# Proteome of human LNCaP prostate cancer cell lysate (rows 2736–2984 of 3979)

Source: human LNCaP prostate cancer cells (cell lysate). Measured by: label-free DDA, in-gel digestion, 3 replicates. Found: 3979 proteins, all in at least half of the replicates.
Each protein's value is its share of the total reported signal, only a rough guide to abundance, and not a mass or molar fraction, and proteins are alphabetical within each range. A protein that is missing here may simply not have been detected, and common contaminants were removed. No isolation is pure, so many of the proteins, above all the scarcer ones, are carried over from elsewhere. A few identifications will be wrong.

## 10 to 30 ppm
ABHD2 [P08910]; ACP2 [P11117]; ADO [Q96SZ5]; AFG2B [Q9BVQ7]; AGO1 [Q9UL18]; AKAP8 [O43823]; ANAPC7 [Q9UJX3]; ANTXR2 [P58335]; ANXA3 [P12429]; AP3M1 [Q9Y2T2]; APH1A [Q96BI3]; ARFGEF2 [Q9Y6D5]; ARHGAP17 [Q68EM7]; ARRB1 [P49407]; ARSA [P15289]; ASCC2 [Q9H1I8].
ASPSCR1 [Q9BZE9]; ATAD3B [Q5T9A4]; ATP5MF [P56134]; ATP6V0A2 [Q9Y487]; BAIAP2L1 [Q9UHR4]; BAZ1A [Q9NRL2]; BCL10 [O95999]; CAP2 [P40123]; CAPG [P40121]; CCDC88B [A6NC98]; CD276 [Q5ZPR3]; CDC23 [Q9UJX2]; CDC42BPB [Q9Y5S2]; CDK2 [P24941]; CENPB [P07199]; CHST10 [O43529].
CHTF18 [Q8WVB6]; CHTOP [Q9Y3Y2]; COL18A1 [P39060]; CORO7 [P57737]; COX5B [P10606]; CPQ [Q9Y646]; CRABP2 [P29373]; CSNK1D [P48730]; CSTF2 [P33240]; CTSB [P07858]; CUTA [O60888]; DDAH2 [O95865]; DDX56 [Q9NY93]; DHRS13 [Q6UX07]; DNASE2 [O00115]; DPCD [Q9BVM2].
DPP4 [P27487]; DPYSL3 [Q14195]; DRAP1 [Q14919]; DTD1 [Q8TEA8]; ECHDC3 [Q96DC8]; ECM1 [Q16610]; EHMT1 [Q9H9B1]; ELMO2 [Q96JJ3]; ELOA [Q14241]; EPB41L1 [Q9H4G0]; EPB41L2 [O43491]; ERG28 [Q9UKR5]; F11R [Q9Y624]; FABP4 [P15090]; FAHD2A [Q96GK7]; FAM120C [Q9NX05].
FKBP2 [P26885]; FNBP4 [Q8N3X1]; FNDC3A [Q9Y2H6]; FRAS1 [Q86XX4]; FST [P19883]; GAS6 [Q14393]; GCC1 [Q96CN9]; GLB1 [P16278]; GNPNAT1 [Q96EK6]; GORASP2 [Q9H8Y8]; GOSR1 [O95249]; GSTP1 [P09211]; GTF2E2 [P29084]; GTF3C4 [Q9UKN8]; H2AX [P16104]; HLA-C [P10321].
HMGCL [P35914]; HOGA1 [Q86XE5]; HSDL1 [Q3SXM5]; HSPA13 [P48723]; HSPA14 [Q0VDF9]; HTRA2 [O43464]; IBA57 [Q5T440]; ICAM1 [P05362]; IDUA [P35475]; IGF2BP2 [Q9Y6M1]; IREB2 [P48200]; ITCH [Q96J02]; ITGA5 [P08648]; KLK3 [P07288]; L1RE1 [Q9UN81]; LACTB [P83111].
LGALS1 [P09382]; MAP2K4 [P45985]; MBNL1 [Q9NR56]; MEGF8 [Q7Z7M0]; METTL16 [Q86W50]; MRM3 [Q9HC36]; MRPL18 [Q9H0U6]; MRPL47 [Q9HD33]; MRPL58 [Q14197]; MRPS25 [P82663]; MRPS28 [Q9Y2Q9]; MTHFS [P49914]; MTX1 [Q13505]; NAXD [Q8IW45]; NDST1 [P52848]; NDUFC2 [O95298].
NFKB1 [P19838]; NLRX1 [Q86UT6]; NOA1 [Q8NC60]; NOP53 [Q9NZM5]; NT5C [Q8TCD5]; NT5C3B [Q969T7]; NT5DC3 [Q86UY8]; NUDCD2 [Q8WVJ2]; NUDCD3 [Q8IVD9]; NUDT1 [P36639]; NUP35 [Q8NFH5]; NUP58 [Q9BVL2]; OSBPL11 [Q9BXB4]; OSBPL9 [Q96SU4]; OXR1 [Q8N573]; P4HA2 [O15460].
PAAF1 [Q9BRP4]; PCM1 [Q15154]; PDCL3 [Q9H2J4]; PEX3 [P56589]; PFKFB4 [Q16877]; PGLYRP2 [Q96PD5]; PHAX [Q9H814]; PHKA1 [P46020]; PI4KA [P42356]; PIK3CB [P42338]; PLCG1 [P19174]; PNN [Q9H307]; PRKCI [P41743]; PRMT3 [O60678]; PRORP [O15091]; PTP4A1 [Q93096].
RAB27A [P51159]; RAB35 [Q15286]; RAB8B [Q92930]; RABEP1 [Q15276]; RABGGTA [Q92696]; RABL6 [Q3YEC7]; RASA1 [P20936]; RCL1 [Q9Y2P8]; RICTOR [Q6R327]; RPS6KA5 [O75582]; RPTOR [Q8N122]; RRAGA [Q7L523]; RUSF1 [Q96GQ5]; SCO1 [O75880]; SEMA4B [Q9NPR2]; SH3BGRL [O75368].
SH3PXD2B [A1X283]; SI [P14410]; SLC44A4 [Q53GD3]; SMARCB1 [Q12824]; SPG7 [Q9UQ90]; SRC [P12931]; STAG2 [Q8N3U4]; STARD3NL [O95772]; STXBP3 [O00186]; SUN1 [O94901]; SUZ12 [Q15022]; SWAP70 [Q9UH65]; TAMM41 [Q96BW9]; TFIP11 [Q9UBB9]; TFPI [P10646]; THTPA [Q9BU02].
TIA1 [P31483]; TIMP1 [P01033]; TMEM115 [Q12893]; TMEM126A [Q9H061]; TPMT [P51580]; TPRG1L [Q5T0D9]; TRAF2 [Q12933]; TRAPPC12 [Q8WVT3]; TUBB2B [Q9BVA1]; TUBGCP3 [Q96CW5]; TVP23C [Q96ET8]; UBE2S [Q16763]; UTP14A [Q9BVJ6]; UTP18 [Q9Y5J1]; VIRMA [Q69YN4]; VPS39 [Q96JC1].
VWA8 [A3KMH1]; WBP11 [Q9Y2W2]; WDR44 [Q5JSH3]; WDR46 [O15213]; WIZ [O95785]; YIF1B [Q5BJH7]; ZWILCH [Q9H900].

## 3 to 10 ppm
AGAP3 [Q96P47]; ALG3 [Q92685]; BRCC3 [P46736]; BSCL2 [Q96G97]; BTD [P43251]; CAMK1 [Q14012]; CLNS1A [P54105]; COMMD7 [Q86VX2]; CTNNBL1 [Q8WYA6]; CTSA [P10619]; DHX40 [Q8IX18]; FARP1 [Q9Y4F1]; GOLIM4 [O00461]; HPCAL1 [P37235]; HSF1 [Q00613]; IKBIP [Q70UQ0]; IMPACT [Q9P2X3]; INTS7 [Q9NVH2]; INTS8 [Q75QN2]; LMBRD2 [Q68DH5]; MAP7 [Q14244].
MEPCE [Q7L2J0]; METTL26 [Q96S19]; MORC2 [Q9Y6X9]; MPZL1 [O95297]; MYD88 [Q99836]; NDUFB11 [Q9NX14]; NDUFV3 [P56181]; NFIC [P08651]; NPEPL1 [Q8NDH3]; NXN [Q6DKJ4]; PDK1 [Q15118]; PHKG2 [P15735]; PSMD9 [O00233]; RAB13 [P51153]; RAB43 [Q86YS6]; RRP1 [P56182]; SEPTIN5 [Q99719]; SEPTIN8 [Q92599]; SFN [P31947]; STX3 [Q13277]; TDRKH [Q9Y2W6].
TEFM [Q96QE5]; TGOLN2 [O43493]; TJP2 [Q9UDY2]; TP53BP1 [Q12888]; TRAPPC8 [Q9Y2L5]; TRMU [O75648]; TXNDC12 [O95881]; YTHDF1 [Q9BYJ9].